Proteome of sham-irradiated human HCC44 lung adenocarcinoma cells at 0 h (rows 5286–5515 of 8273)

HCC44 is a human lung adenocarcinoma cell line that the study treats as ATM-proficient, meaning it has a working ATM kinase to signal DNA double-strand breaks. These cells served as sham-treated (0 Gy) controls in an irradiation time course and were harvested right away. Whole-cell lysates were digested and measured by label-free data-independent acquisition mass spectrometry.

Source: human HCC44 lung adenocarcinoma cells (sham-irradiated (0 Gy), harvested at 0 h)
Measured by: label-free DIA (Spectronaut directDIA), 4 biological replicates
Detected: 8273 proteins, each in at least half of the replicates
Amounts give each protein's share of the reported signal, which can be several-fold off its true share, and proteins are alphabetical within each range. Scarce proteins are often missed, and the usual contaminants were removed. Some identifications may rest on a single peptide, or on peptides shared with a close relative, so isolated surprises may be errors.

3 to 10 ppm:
gene name	description
AARSD1	Alanyl-tRNA editing protein Aarsd1
ABHD3	Phospholipase ABHD3
ABRAXAS2	BRISC complex subunit Abraxas 2
ADAM19	Disintegrin and metalloproteinase domain-containing protein 19
ADD3	Gamma-adducin
AFG1L	AFG1-like ATPase
AFG2B	ATPase family gene 2 protein homolog B
AGAP1	Arf-GAP with GTPase, ANK repeat and PH domain-containing protein 1
AHR	Aryl hydrocarbon receptor
AKAP11	A-kinase anchor protein 11
AKAP8L	A-kinase anchoring protein 8 like
AKAP9	A-kinase anchor protein 9
ANAPC10	Anaphase-promoting complex subunit 10
ANKEF1	Ankyrin repeat and EF-hand domain-containing protein 1
ARID4B	AT-rich interactive domain-containing protein 4B
ARL6IP6	ADP-ribosylation factor-like protein 6-interacting protein 6
ARMC8	Armadillo repeat-containing protein 8
ATG101	Autophagy-related protein 101
AVEN	Cell death regulator Aven
AVL9	Late secretory pathway protein AVL9 homolog
AZGP1	Zinc-alpha-2-glycoprotein
BABAM1	BRISC and BRCA1-A complex member 1
BAP1	Ubiquitin carboxyl-terminal hydrolase BAP1
BEND3	BEN domain-containing protein 3
BIRC2	Baculoviral IAP repeat-containing protein 2
BLOC1S4	Biogenesis of lysosome-related organelles complex 1 subunit 4
BLZF1	Golgin-45
BOLA1	BolA-like protein 1
BROX	BRO1 domain-containing protein BROX
BST1	ADP-ribosyl cyclase/cyclic ADP-ribose hydrolase 2
CAMK2G	Calcium/calmodulin-dependent protein kinase type II subunit gamma
CAMSAP1	Calmodulin-regulated spectrin-associated protein 1
CCDC106	Coiled-coil domain-containing protein 106
CCDC12	Coiled-coil domain-containing protein 12
CCDC88A	Girdin
CDC7	Cell division cycle 7-related protein kinase
CFDP1	Craniofacial development protein 1
CHAC2	Glutathione-specific gamma-glutamylcyclotransferase 2
CHD9	Chromodomain-helicase-DNA-binding protein 9
CIAO2B	Cytosolic iron-sulfur assembly component 2B
CNNM2	Metal transporter CNNM2
COQ10A	Coenzyme Q-binding protein COQ10 homolog A, mitochondrial
COQ10B	Coenzyme Q-binding protein COQ10 homolog B, mitochondrial
COQ7	NADPH-dependent 3-demethoxyubiquinone 3-hydroxylase, mitochondrial
CWC22	Pre-mRNA-splicing factor CWC22 homolog
DCAF1	DDB1- and CUL4-associated factor 1
DCUN1D3	DCN1-like protein 3
DDT	D-dopachrome decarboxylase
DGKE	Diacylglycerol kinase epsilon
DGUOK	Deoxyguanosine kinase, mitochondrial
DIP2C	Disco-interacting protein 2 homolog C
DPH1	2-(3-amino-3-carboxypropyl)histidine synthase subunit 1
DR1	Protein Dr1
ECHDC1	Ethylmalonyl-CoA decarboxylase
EFEMP1	EGF-containing fibulin-like extracellular matrix protein 1
EIF2AK4	eIF-2-alpha kinase GCN2
ELFN2	Protein phosphatase 1 regulatory subunit 29
ELP3	Elongator complex protein 3
EMB	Embigin
ERCC1	DNA excision repair protein ERCC-1
EXTL3	Exostosin-like 3
FAM168A	Protein FAM168A
FBRS	Fibrosin
FITM2	Acyl-coenzyme A diphosphatase FITM2
FKBP7	Peptidyl-prolyl cis-trans isomerase FKBP7
FRMD6	FERM domain-containing protein 6
FRS2	Fibroblast growth factor receptor substrate 2
GABARAP	Gamma-aminobutyric acid receptor-associated protein
GALE	UDP-glucose 4-epimerase
GALK1	Galactokinase
GALNT11	Polypeptide N-acetylgalactosaminyltransferase 11
GLMN	Glomulin
GMPPA	Mannose-1-phosphate guanylyltransferase regulatory subunit alpha
GNA15	Guanine nucleotide-binding protein subunit alpha-15
GPATCH11	G patch domain-containing protein 11
GPATCH8	G patch domain-containing protein 8
HAUS4	HAUS augmin-like complex subunit 4
HLA-E	HLA class I histocompatibility antigen, alpha chain E
HMCES	Abasic site processing protein HMCES
HMGN1	Non-histone chromosomal protein HMG-14
HPSE	Heparanase
HRH1	Histamine H1 receptor
HSPA4L	Heat shock 70 kDa protein 4L
HTRA3	Serine protease HTRA3
HYPK	Huntingtin-interacting protein K
IGFBP7	Insulin-like growth factor-binding protein 7
IL1RAP	Interleukin-1 receptor accessory protein
IMP3	U3 small nucleolar ribonucleoprotein protein IMP3
IPO8	Importin-8
IRF3	Interferon regulatory factor 3
ITPK1	Inositol-tetrakisphosphate 1-kinase
KCTD10	BTB/POZ domain-containing adapter for CUL3-mediated RhoA degradation protein 3
KCTD3	BTB/POZ domain-containing protein KCTD3
KIAA1549	UPF0606 protein KIAA1549
KIF16B	Kinesin-like protein KIF16B
KLC2	Kinesin light chain 2
KLC3	Kinesin light chain 3
KMT2B	Histone-lysine N-methyltransferase 2B
LAMC3	Laminin subunit gamma-3
LHFPL2	LHFPL tetraspan subfamily member 2 protein
LMBRD2	G-protein coupled receptor-associated protein LMBRD2
LPGAT1	Acyl-CoA:lysophosphatidylglycerol acyltransferase 1
MAPK14	Mitogen-activated protein kinase 14
MARCKS	Myristoylated alanine-rich C-kinase substrate
MDFIC	MyoD family inhibitor domain-containing protein
MED19	Mediator of RNA polymerase II transcription subunit 19
MFSD11	UNC93-like protein MFSD11
MIS12	Protein MIS12 homolog
MMS22L	Protein MMS22-like
MOSPD1	Motile sperm domain-containing protein 1
MRGBP	MRG/MORF4L-binding protein
MRTFB	Myocardin-related transcription factor B
MSRB2	Methionine-R-sulfoxide reductase B2, mitochondrial
MT-ATP8	ATP synthase F(0) complex subunit 8
MTCL1	Microtubule cross-linking factor 1
MTMR12	Myotubularin-related protein 12
MTMR2	Phosphatidylinositol-3,5-bisphosphate 3-phosphatase MTMR2
MTMR9	Myotubularin-related protein 9
MYH7	Myosin-7
NCDN	Neurochondrin
NFIB	Nuclear factor 1
NIPA1	Magnesium transporter NIPA1
NOL3	Nucleolar protein 3
NOP10	H/ACA ribonucleoprotein complex subunit 3
NRG1	Pro-neuregulin-1, membrane-bound isoform
NUBPL	Iron-sulfur cluster transfer protein NUBPL
NUP42	Nucleoporin NUP42
NXT2	NTF2-related export protein 2
OAS3	2'-5'-oligoadenylate synthase 3
OTUD7B	OTU domain-containing protein 7B
PANK4	4'-phosphopantetheine phosphatase
PATZ1	POZ-, AT hook-, and zinc finger-containing protein 1
PBK	Lymphokine-activated killer T-cell-originated protein kinase
PDC	Phosducin
PHACTR4	Phosphatase and actin regulator 4
PHPT1	14 kDa phosphohistidine phosphatase
PIAS4	E3 SUMO-protein ligase PIAS4
PICK1	PRKCA-binding protein
PIGB	GPI alpha-1,2-mannosyltransferase 3
PIK3R1	Phosphatidylinositol 3-kinase regulatory subunit alpha
PMF1	Polyamine-modulated factor 1
POGZ	Pogo transposable element with ZNF domain
POLR1D	Protein POLR1D, isoform 2
POLR2D	DNA-directed RNA polymerase II subunit RPB4
POM121C	Nuclear envelope pore membrane protein POM 121C
POP7	Ribonuclease P protein subunit p20
PPIL3	Peptidyl-prolyl cis-trans isomerase-like 3
PREPL	Prolyl endopeptidase-like
PSMG3	Proteasome assembly chaperone 3
PUSL1	tRNA pseudouridine synthase-like 1
RAB20	Ras-related protein Rab-20
RBKS	Ribokinase
RBM18	Probable RNA-binding protein 18
RBM38	RNA-binding protein 38
RIPK4	Receptor-interacting serine/threonine-protein kinase 4
RPP40	Ribonuclease P protein subunit p40
RRP36	Ribosomal RNA processing protein 36 homolog
RTF1	RNA polymerase-associated protein RTF1 homolog
S100A8	Protein S100-A8
S100A9	Protein S100-A9
SAMHD1	Deoxynucleoside triphosphate triphosphohydrolase SAMHD1
SCD5	Stearoyl-CoA desaturase 5
SDR39U1	Epimerase family protein SDR39U1
SELENOO	Protein adenylyltransferase SelO, mitochondrial
SEPHS2	Selenide, water dikinase 2
SGF29	SAGA-associated factor 29
SIKE1	Suppressor of IKBKE 1
SIRT5	NAD-dependent protein deacylase sirtuin-5, mitochondrial
SIX4	Homeobox protein SIX4
SLBP	Histone RNA hairpin-binding protein
SLC12A7	Solute carrier family 12 member 7
SLC17A5	Sialin
SLC25A14	Brain mitochondrial carrier protein 1
SLC38A9	Neutral amino acid transporter 9
SLC41A1	Solute carrier family 41 member 1
SLC43A2	Large neutral amino acids transporter small subunit 4
SLC7A2	Cationic amino acid transporter 2
SLC9A1	Sodium/hydrogen exchanger 1
SMC6	Structural maintenance of chromosomes protein 6
SMG5	Nonsense-mediated mRNA decay factor SMG5
SMG9	Nonsense-mediated mRNA decay factor SMG9
SMIM10L1	Small integral membrane protein 10-like protein 1
SMIM20	Small integral membrane protein 20
SNAP91	Clathrin coat assembly protein AP180
SNAPC4	snRNA-activating protein complex subunit 4
SNX13	Sorting nexin-13
SNX14	Sorting nexin 14
SNX18	Sorting nexin-18
SPAG5	Sperm-associated antigen 5
SPAG7	Sperm-associated antigen 7
SPEN	Msx2-interacting protein
SREK1IP1	Protein SREK1IP1
SS18L2	SS18-like protein 2
STRA6	Receptor for retinol uptake STRA6
SUPT4H1	Transcription elongation factor SPT4
TAF6	Transcription initiation factor TFIID subunit 6
TANC2	Tetratricopeptide repeat, ankyrin repeat and coiled-coil containing 2
TCF12	Transcription factor 12
TERF2IP	Telomeric repeat-binding factor 2-interacting protein 1
TGFBR2	TGF-beta receptor type-2
TGFBRAP1	Transforming growth factor-beta receptor-associated protein 1
TMCC3	Transmembrane and coiled-coil domain protein 3
TMEM218	Transmembrane protein 218
TMEM242	Transmembrane protein 242
TNPO2	Transportin-2
TOMM5	Mitochondrial import receptor subunit TOM5 homolog
TPRA1	Transmembrane protein adipocyte-associated 1
TTC27	Tetratricopeptide repeat protein 27
TTI1	TELO2-interacting protein 1 homolog
UAP1	UDP-N-acetylhexosamine pyrophosphorylase
UBE3C	Ubiquitin-protein ligase E3C
UNC93B1	Protein unc-93 homolog B1
USP13	Ubiquitin carboxyl-terminal hydrolase 13
USP20	Ubiquitin carboxyl-terminal hydrolase 20
USP26	Ubiquitin carboxyl-terminal hydrolase 26
VSIG10	V-set and immunoglobulin domain-containing protein 10
WDR13	WD repeat-containing protein 13
WDR76	WD repeat-containing protein 76
WRN	Bifunctional 3'-5' exonuclease/ATP-dependent helicase WRN
WWTR1	WW domain-containing transcription regulator protein 1
XPO4	Exportin-4
YEATS4	YEATS domain-containing protein 4
ZC3HAV1L	Zinc finger CCCH-type antiviral protein 1-like
ZDHHC14	Palmitoyltransferase ZDHHC14
ZDHHC3	Palmitoyltransferase ZDHHC3
ZMYM3	Zinc finger MYM-type protein 3
ZNF461	Zinc finger protein 461
ZNF830	Zinc finger protein 830
ZNRF2	E3 ubiquitin-protein ligase ZNRF2
ZSCAN26	Zinc finger and SCAN domain-containing protein 26